== 5572650 NADH dehydrogenase [ubiquinone] 1 beta subcomplex subunit 10, Aedes aegypti ==

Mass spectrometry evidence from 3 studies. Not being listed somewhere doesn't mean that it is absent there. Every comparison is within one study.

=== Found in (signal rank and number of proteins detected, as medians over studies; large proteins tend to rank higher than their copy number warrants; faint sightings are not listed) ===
  midgut [rank 440 of 2900 (1 study)]
  testis (Aedes aegypti with Wolbachia pipientis) [rank 900 of 2400 (1 study)]
  Aag-2 cells [rank 770 of 1400 (1 study)]
  embryo (Aedes aegypti with Wolbachia pipientis) [rank 720 of 1000 (1 study)]